# Effect of a TLR9 ligand on the proteome of Rock1-deficient mouse B cells activated with anti-IgM and anti-CD40 [1-218 of 2181]

B cells lacking the kinase ROCK1 (deleted by CD23-driven Cre) were cultured for three days with anti-IgM and anti-CD40, with or without a TLR9 ligand (CpG DNA). TLR9 engagement activates NF-κB and promotes B-cell differentiation. ROCK1 normally helps restrain the inflammatory and stress responses that accompany this process.

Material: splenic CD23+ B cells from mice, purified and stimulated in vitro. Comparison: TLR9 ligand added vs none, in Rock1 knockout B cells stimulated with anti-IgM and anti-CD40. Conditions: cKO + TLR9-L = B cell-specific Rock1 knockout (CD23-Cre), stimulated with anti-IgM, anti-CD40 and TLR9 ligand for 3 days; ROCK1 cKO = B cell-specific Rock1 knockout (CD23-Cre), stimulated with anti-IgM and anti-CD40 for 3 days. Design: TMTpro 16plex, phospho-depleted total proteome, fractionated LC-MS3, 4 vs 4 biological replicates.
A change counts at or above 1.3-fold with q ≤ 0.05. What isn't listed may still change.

Of 7489 proteins compared, 1121 were higher and 1060 lower in “cKO + TLR9-L” than in “ROCK1 cKO”.

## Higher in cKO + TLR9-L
gene_name	accession	name	factor	same_direction_in	q
Cdh17	Q9R100	Cadherin-17	57×	4/4	2e-07
Steap4	Q923B6	Metalloreductase STEAP4	20×	4/4	8e-05
Ca5b	Q9QZA0	Carbonic anhydrase 5B, mitochondrial	17×	4/4	1e-07
Vsir	Q9D659	V-type immunoglobulin domain-containing suppressor of T-cell activation	16×	4/4	2e-07
Nfkbiz	Q9EST8	NF-kappa-B inhibitor zeta	13×	4/4	7e-08
Il1rn	Q3TBV5	Interleukin-1	12×	4/4	5e-07
Tnip3	A0A1D5RLN9	TNFAIP3-interacting protein 3	8.6×	4/4	8e-09
Pls1	Q3V0K9	Plastin-1	8.1×	4/4	6e-07
Hnf1b	P27889	Hepatocyte nuclear factor 1-beta	8×	4/4	8e-09
Slc7a3	Q3TMH5	AA_permease_C domain-containing protein	7.8×	4/4	6e-08
Alpl	Q3TJD3	Alkaline phosphatase	7.6×	4/4	5e-08
Ggt1	Q60928	Glutathione hydrolase 1 proenzyme	7.5×	4/4	4e-06
Milr1	Q3TB92	Allergin-1	7.2×	4/4	1e-08
Thbs3	E9PWF0	Thrombospondin-3	7×	4/4	2e-06
Fcrl5	J3QJU0	Fc receptor-like protein 5	6.8×	4/4	2e-09
Cd93	O89103	Complement component C1q receptor	6.8×	4/4	1e-08
Asns	Q61024	Asparagine synthetase [glutamine-hydrolyzing]	6.3×	4/4	2e-08
Osbpl3	D3Z194	Oxysterol-binding protein	6.1×	4/4	1e-06
Ddit3	D3YX14	C/EBP zeta	6.1×	4/4	5e-06
Cpm	Q80V42	Carboxypeptidase M	5.7×	4/4	2e-07
Ermn	Q5EBJ4	Ermin	5.5×	4/4	2e-06
Gm45837	F7D3W5	Phosphodiesterase	5.5×	4/4	8e-08
Pcbd1	P61458	Pterin-4-alpha-carbinolamine dehydratase	5.5×	4/4	2e-07
Plcd3	Q8K2J0	1-phosphatidylinositol 4,5-bisphosphate phosphodiesterase delta-3	5.5×	4/4	9e-08
Slc16a3	Q3TMA0	MFS domain-containing protein	5.4×	4/4	1e-06
Lrrc25	B9EHD0	Leucine rich repeat containing 25	5.4×	4/4	1e-07
Gatm	Q9D964	Glycine amidinotransferase, mitochondrial	5.3×	4/4	2e-08
Rbm47	Q91WT8	RNA-binding protein 47	5.3×	4/4	2e-06
Epha2	Q03145	Ephrin type-A receptor 2	5.3×	4/4	4e-07
Agrn	A2ASQ1	Agrin	5.2×	4/4	2e-08
Emb	Q3UFK0	Uncharacterized protein	5.2×	4/4	7e-08
Palm	Q6ZQE7	MKIAA0270 protein	5.2×	4/4	7e-08
Ak4	Q9WUR9	Adenylate kinase 4, mitochondrial	5.1×	4/4	0.0001
Eaf2	Q91ZD6	ELL-associated factor 2	5.1×	4/4	5e-08
Sdc4	O35988	Syndecan-4	4.8×	4/4	8e-08
Padi2	Q3TBF1	Protein-arginine deiminase	4.7×	4/4	8e-09
Cth	Q8VCN5	Cystathionine gamma-lyase	4.7×	4/4	5e-07
Atg4a	Q5EBK1	Cysteine protease	4.6×	4/4	1e-08
Akr1c13	Q571M4	MKIAA4014 protein	4.5×	4/4	4e-07
Srgn	P13609	Serglycin	4.5×	4/4	6e-05
Ldhb	A0A6I8MX27	L-lactate dehydrogenase	4.4×	4/4	3e-05
Gdpd1	Q9CRY7	Lysophospholipase D GDPD1	4.4×	4/4	1e-07
Rassf6	Q80UQ2	Ras association domain-containing protein 6	4.3×	4/4	5e-07
Chac2	Q9CQG1	Putative glutathione-specific gamma-glutamylcyclotransferase 2	4.3×	4/4	1e-08
Rcor2	Q8C796	REST corepressor 2	4.2×	4/4	3e-07
Tha1	Q9DBC9	Threonine aldolase 1	4.2×	4/4	5e-06
Aicda	Q9WVE0	Single-stranded DNA cytosine deaminase	4.2×	4/4	1e-05
Slc43a1	Q8BSM7	Large neutral amino acids transporter small subunit 3	4.1×	4/4	2e-06
Dapk2	Q8VDF3	Death-associated protein kinase 2	4.1×	4/4	5e-08
Camk1	Q3TDH8	Protein kinase domain-containing protein	4×	4/4	9e-07
Aldoc	P05063	Fructose-bisphosphate aldolase C	4×	4/4	2e-06
Cd274	Q3U472	Programmed cell death 1 ligand 1	4×	4/4	9e-07
Dpp4	P28843	Dipeptidyl peptidase 4	3.9×	4/4	2e-08
Rab3b	Q9CZT8	Ras-related protein Rab-3B	3.9×	4/4	6e-07
Zeb2	H9H9S3	Zinc finger E-box-binding homeobox 2	3.9×	4/4	5e-08
Plxnb2	B2RXS4	Plexin-B2	3.9×	4/4	6e-08
Gch1	Q3UC70	GTP cyclohydrolase 1	3.8×	4/4	2e-06
Arid5a	Q3U108	AT-rich interactive domain-containing protein 5A	3.8×	4/4	7e-08
Grb7	Q03160	Growth factor receptor-bound protein 7	3.8×	4/4	2e-07
X5J4F8	X5J4F8	IgM heavy chain VDJ region	3.7×	4/4	2e-07
Pck2	A0A0R4J0G0	Phosphoenolpyruvate carboxykinase (GTP)	3.7×	4/4	4e-07
Hemgn	Q9ERZ0	Hemogen	3.7×	4/4	4e-06
Ero1b	Q8R2E9	ERO1-like protein beta	3.7×	4/4	5e-08
Gstt1	Q64471	Glutathione S-transferase theta-1	3.6×	4/4	5e-06
Cdkn2a	Q64364	Tumor suppressor ARF	3.6×	4/4	2e-05
Ctsl	Q3UWH6	Uncharacterized protein	3.5×	4/4	2e-07
Nck2	O55033	Cytoplasmic protein NCK2	3.5×	4/4	2e-05
Mzb1	Q9D8I1	Marginal zone B- and B1-cell-specific protein	3.5×	4/4	1e-07
Syk	Q3UPF7	Tyrosine-protein kinase	3.5×	4/4	2e-06
Psat1	Q543K5	Phosphoserine aminotransferase	3.4×	4/4	1e-06
Itgb3	O54890	Integrin beta-3	3.4×	4/4	9e-06
Cd2	Q549Q4	T-cell surface antigen CD2	3.4×	4/4	4e-07
Atp1b1	Q3TV47	Sodium/potassium-transporting ATPase subunit beta	3.3×	4/4	4e-07
Gvin1	L7N451	Interferon-induced very large GTPase 1	3.3×	4/4	2e-07
Igh	Q80ZI7	Igh protein	3.3×	4/4	6e-06
Gmfg	Q9ERL7	Glia maturation factor gamma	3.3×	4/4	2e-06
Slc4a7	F8VQC9	Anion exchange protein	3.3×	4/4	5e-08
Na	B5DC71	Variable domain of Fab 54-5C10-A heavy chain	3.3×	4/4	3e-07
Mgarp	D3Z134	Protein MGARP	3.2×	4/4	0.0008
Capn5	Q3TPL4	Calpain catalytic domain-containing protein	3.2×	4/4	4e-08
Ccl3	Q5QNW0	C-C motif chemokine	3.2×	4/4	3e-06
Gstt2	Q61133	Glutathione S-transferase theta-2	3.2×	4/4	8e-08
Cd36	Q08857	Platelet glycoprotein 4	3.1×	4/4	5e-08
Sec24d	Q6NXL1	Sec24-related gene family, member D (S. cerevisiae)	3.1×	4/4	6e-07
Derl3	A0A1W2P7B5	Derlin	3.1×	4/4	0.0002
Bpgm	D3Z223	Phosphoglycerate mutase	3×	4/4	2e-06
Ada	P03958	Adenosine deaminase	3×	4/4	3e-07
X5J4T2	X5J4T2	IgG1 heavy chain VDJ region	3×	4/4	3e-07
Serpinb9	O08797	Leukocyte elastase inhibitor	3×	4/4	1e-07
X5J4Q3	X5J4Q3	IgM heavy chain VDJ region	3×	4/4	8e-07
Cd80	Q3U4B5	Cd80 protein	3×	4/4	3e-05
Eif4e3	Q9DBB5	Eukaryotic translation initiation factor 4E type 3	3×	4/4	7e-05
Ms4a6b	Q99N09	Membrane-spanning 4-domains subfamily A member 6B	3×	4/4	0.0002
Cblb	Q3TTA7	E3 ubiquitin-protein ligase CBL-B	3×	4/4	2e-08
Ddah2	Q99LD8	Putative hydrolase DDAH2	3×	4/4	3e-07
Rhbdf2	Q80WQ6	Inactive rhomboid protein 2	3×	4/4	2e-06
A2N494	A2N494	Aberrantly recombined kappa chain Vk8/J1 region	2.9×	4/4	2e-07
Dennd3	A2RT67	DENN domain-containing protein 3	2.9×	4/4	5e-08
Map2	A0A668KLC6	Microtubule-associated protein	2.9×	4/4	6e-05
Stard5	Q9EPQ7	StAR-related lipid transfer protein 5	2.9×	4/4	5e-08
Hck	P08103	Tyrosine-protein kinase HCK	2.8×	4/4	5e-06
Fscn1	Q61553	Fascin	2.8×	4/4	0.001
Pygl	Q9ET01	Glycogen phosphorylase, liver form	2.8×	4/4	1e-06
Osbpl5	Q9ER64	Oxysterol-binding protein-related protein 5	2.8×	4/4	4e-06
Dennd4a	E9Q8V6	DENN/MADD domain-containing 4A	2.8×	4/4	2e-08
Bsg	K3W4Q8	Basigin	2.8×	4/4	5e-05
Pfkm	P47857	ATP-dependent 6-phosphofructokinase, muscle type	2.7×	4/4	5e-08
Apobec1	A0A0N4SVL6	C->U-editing enzyme APOBEC-1	2.7×	4/4	2e-06
Grpel2	O88396	GrpE protein homolog 2, mitochondrial	2.7×	4/4	4e-08

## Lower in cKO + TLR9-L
symbol	accession	description	factor	same_direction_in	q
Tacc2	E9Q8T1	Transforming acidic coiled-coil-containing protein 2	21×	4/4	3e-06
Msi1	Q61474	RNA-binding protein Musashi homolog 1	15×	2/2	4e-06
Sirpa	Q6P6I8	Signal-regulatory protein alpha	14×	4/4	2e-08
Marcks	P26645	Myristoylated alanine-rich C-kinase substrate	11×	4/4	8e-09
Fcer2	P20693	Low affinity immunoglobulin epsilon Fc receptor	10×	4/4	9e-08
Eno3	P21550	Beta-enolase	8.5×	4/4	5e-08
Zc3h12c	Q5DTV4	Probable ribonuclease ZC3H12C	8.3×	4/4	1e-07
Cadm1	Q9QYL3	Adhesion protein RA175N	7.1×	4/4	0.0007
Nrgn	P60761	Neurogranin	6.8×	4/4	9e-05
Mpeg1	E9QN37	Macrophage-expressed gene 1 protein	6.3×	4/4	1e-07
Pacsin1	Q61644	Protein kinase C and casein kinase substrate in neurons protein 1	5.5×	4/4	8e-08
Akap5	H3BIV5	A-kinase anchor protein 5	5.2×	4/4	7e-08
Sdc1	Q3V1F2	Syndecan	5.2×	4/4	8e-06
Kctd12	Q6WVG3	BTB/POZ domain-containing protein KCTD12	5×	4/4	8e-09
Kmo	Q91WN4	Kynurenine 3-monooxygenase	5×	4/4	2e-08
Lad1	Q8R3D5	Ladinin-1	4.9×	4/4	2e-05
Ass1	P16460	Argininosuccinate synthase	4.6×	4/4	2e-08
Tgfb1	Q3UNK5	Transforming growth factor beta	4.3×	4/4	6e-08
Axl	Q00993	Tyrosine-protein kinase receptor UFO	4.2×	4/4	2e-05
Raet1b	O08603	Retinoic acid early-inducible protein 1-beta	4×	4/4	7e-07
Tnfrsf18	Q540M6	Tumor necrosis factor receptor superfamily member 18	4×	4/4	6e-06
Ccr1	P51675	C-C chemokine receptor type 1	4×	4/4	4e-07
2900026A02Rik	A0A1D5RLN6	RIKEN cDNA 2900026A02 gene	3.9×	4/4	2e-06
Zap70	P43404	Tyrosine-protein kinase ZAP-70	3.9×	4/4	3e-07
Fcmr	A0A0G2LB91	Fas apoptotic inhibitory molecule 3	3.9×	4/4	8e-07
Rbpj	Q3UM17	Uncharacterized protein	3.8×	4/4	2e-07
Nrp1	Q3UFP7	Uncharacterized protein	3.7×	4/4	2e-05
Ksr2	Q3UVC0	Kinase suppressor of Ras 2	3.7×	4/4	4e-06
Mbp	P04370	Myelin basic protein	3.6×	4/4	3e-06
Nab2	Q61127	NGFI-A-binding protein 2	3.6×	4/4	2e-08
Matk	A0A0R4J1N6	Tyrosine-protein kinase	3.6×	4/4	2e-07
Parp8	F8WIK2	Poly [ADP-ribose] polymerase	3.5×	4/4	3e-06
B4galnt1	A0A1Z4EAV4	Beta-1,4-N-acetyl-galactosaminyl transferase 1	3.5×	4/4	1e-07
Poglut3	G5E897	Protein O-glucosyltransferase 3	3.4×	4/4	5e-08
Pclaf	Q9CQX4	PCNA-associated factor	3.4×	4/4	3e-05
Vav3	Q9R0C8	Guanine nucleotide exchange factor VAV3	3.3×	4/4	8e-09
Zbtb20	Q8K0L9	Zinc finger and BTB domain-containing protein 20	3.3×	4/4	2e-06
Syne2	Q6ZWQ0	Nesprin-2	3.3×	4/4	5e-08
Il10rb	Q8VHM7	Interleukin 10 receptor 2	3.3×	4/4	1e-05
Melk	Q61846	Maternal embryonic leucine zipper kinase	3.3×	4/4	2e-06
Gmnn	H3BJJ1	Geminin	3.3×	4/4	2e-05
Cd5	Q9ER20	T-cell surface glycoprotein CD5	3.3×	4/4	2e-05
Foxm1	Q6P1H7	Forkhead box M1	3.3×	4/4	2e-06
Tlr7	U5LI18	Toll like receptor 7	3.1×	4/4	1e-06
Phlpp1	Q8CHE4	PH domain leucine-rich repeat-containing protein phosphatase 1	3.1×	4/4	7e-07
Dnmt3a	O88508	DNA (cytosine-5)-methyltransferase 3A	3.1×	4/4	6e-07
Pabir1	Q9DB52	P2R1A-PPP2R2A-interacting phosphatase regulator 1	3.1×	4/4	6e-08
Ephx1	Q9D379	Epoxide hydrolase 1	3×	4/4	4e-07
Renbp	P82343	N-acylglucosamine 2-epimerase	3×	4/4	1e-07
Csrp2	Q71V27	Smooth muscle LIM protein	3×	4/4	3e-06
Inpp4b	Q1A6V1	Phosphatidylinositol-3,4-bisphosphate 4-phosphatase	3×	4/4	2e-08
Calcoco1	E9Q7U2	Calcium-binding and coiled-coil domain-containing protein 1	3×	4/4	3e-07
Ccna2	P51943	Cyclin-A2	3×	4/4	8e-06
Abhd6	Q8R2Y0	Monoacylglycerol lipase ABHD6	2.9×	4/4	1e-07
Septin10	Q8C650	Septin-10	2.9×	4/4	3e-07
Evi2a	P20934	Protein EVI2A	2.9×	4/4	1e-07
Nectin1	Q9JKF6	Nectin-1	2.9×	4/4	1e-05
Metap2	O08663	Methionine aminopeptidase 2	2.8×	4/4	5e-07
Rgs10	Q32MD7	Regulator of G-protein signalling 10	2.7×	4/4	1e-06
Sun2	Q8BJS4	SUN domain-containing protein 2	2.6×	4/4	8e-08
Ccne2	A2API1	G1/S-specific cyclin-E2	2.6×	4/4	6e-06
Ptms	Q66JR8	Ptms protein	2.6×	4/4	2e-06
Calhm2	Q3V3G1	Uncharacterized protein	2.6×	4/4	3e-05
Gpr183	Q3U6B2	G-protein coupled receptor 183	2.6×	4/4	1e-05
Nfkbid	A0A217FL61	NF-kappa-B inhibitor delta	2.6×	4/4	4e-06
Nusap1	Q9ERH4	Nucleolar and spindle-associated protein 1	2.6×	4/4	4e-06
Cdca3	Q99M54	Cell division cycle-associated protein 3	2.6×	4/4	2e-05
Cd86	P42082	T-lymphocyte activation antigen CD86	2.6×	4/4	4e-05
Dlgap5	A0A0R4J0G7	Disks large-associated protein 5	2.6×	4/4	4e-05
Etaa1	Q5SVT3	Ewing's tumor-associated antigen 1 homolog	2.6×	4/4	0.0004
Ankrd27	Q3UMR0	Ankyrin repeat domain-containing protein 27	2.6×	4/4	2e-07
Fhl3	Q9R059	Four and a half LIM domains protein 3	2.6×	4/4	2e-06
Actg1	P63260	Actin, cytoplasmic 2	2.6×	4/4	3e-06
Sell	B1B507	CD62 antigen-like family member L	2.6×	4/4	0.0003
Slc25a46	Q9CQS4	Mitochondrial outer membrane protein SLC25A46	2.5×	4/4	2e-05
Fam111a	Q9D2L9	Serine protease FAM111A	2.5×	4/4	7e-06
Vat1	Q5RKP0	Vat1 protein	2.5×	4/4	5e-06
Cdk2ap1	F2Z4B3	Cyclin-dependent kinase 2-associated protein 1	2.5×	4/4	2e-06
Cdca5	Q9CPY3	Sororin	2.5×	4/4	9e-06
Slc15a3	Q8BPX9	Solute carrier family 15 member 3	2.5×	4/4	9e-05
Rbpms	T1ECW4	RNA-binding protein with multiple-splicing	2.5×	4/4	7e-05
Sfxn2	Q3UC14	Sidoreflexin	2.5×	4/4	3e-06
Fundc2	Q9D6K8	FUN14 domain-containing protein 2	2.5×	4/4	2e-07
Ccr6	Q9R1V0	CC Chemokine LARC specific receptor	2.5×	4/4	7e-07
Hlcs	A0A2I3BPG4	Biotin--protein ligase	2.5×	4/4	8e-06
Cfp	P11680	Properdin	2.4×	4/4	0.0002
Rgs3	Q9DC04	Regulator of G-protein signaling 3	2.4×	4/4	9e-08
Mmtag2	Q99LX5	Multiple myeloma tumor-associated protein 2 homolog	2.4×	4/4	4e-07
Inpp4a	D3YUL8	Phosphatidylinositol-3,4-bisphosphate 4-phosphatase	2.4×	4/4	5e-08
Aebp2	I6L987	AE binding protein 2	2.4×	4/4	1e-06
Phc1	Q64028	Polyhomeotic-like protein 1	2.4×	4/4	2e-07
Extl3	Q6P1H4	Exostoses (Multiple)-like 3	2.4×	4/4	1e-05
Nckipsd	Q9ESJ4	NCK-interacting protein with SH3 domain	2.4×	4/4	3e-05
Ier5	Q3UJ54	Uncharacterized protein	2.4×	4/4	0.0001
Ptprj	E9Q4S7	Protein-tyrosine-phosphatase	2.4×	4/4	1e-07
Pxdc1	Q8JZU6	PX domain-containing protein 1	2.3×	4/4	5e-05
Rad51ap1	A0A0R4J1G4	RAD51-associated protein 1	2.3×	4/4	9e-06
Retreg1	Q8VE91	Reticulophagy regulator 1	2.3×	4/4	7e-05
Marcksl1	P28667	MARCKS-related protein	2.3×	4/4	3e-05
Uhrf1	Q8VDF2	E3 ubiquitin-protein ligase UHRF1	2.3×	4/4	3e-06
Hip1	Q8VD75	Huntingtin-interacting protein 1	2.3×	4/4	5e-07
Ifngr1	P15261	Interferon gamma receptor 1	2.3×	4/4	9e-07
Cks1b	P61025	Cyclin-dependent kinases regulatory subunit 1	2.3×	4/4	0.0001
Fgr	P14234	Tyrosine-protein kinase Fgr	2.3×	4/4	3e-05
Fam3c	G5E911	Protein FAM3C	2.3×	4/4	4e-07
Zyx	Q8CBM0	Uncharacterized protein	2.3×	4/4	2e-07
Cyb561a3	Q6P1H1	Lysosomal membrane ascorbate-dependent ferrireductase CYB561A3	2.3×	4/4	9e-06
Shisa8	J3QNX5	Protein shisa-8	2.3×	4/4	0.0001
Stom	P54116	Stomatin	2.3×	4/4	1e-05

The response resembles that of wild-type cells: NF-κB targets such as NF-κB inhibitor zeta, TNIP3 and the IL-1 receptor antagonist rise, while CD23 (Fcer2), SIRPα and MARCKS fall. CHOP (Ddit3) and asparagine synthetase, both induced by the integrated stress response through ATF4, are among the proteins that increase.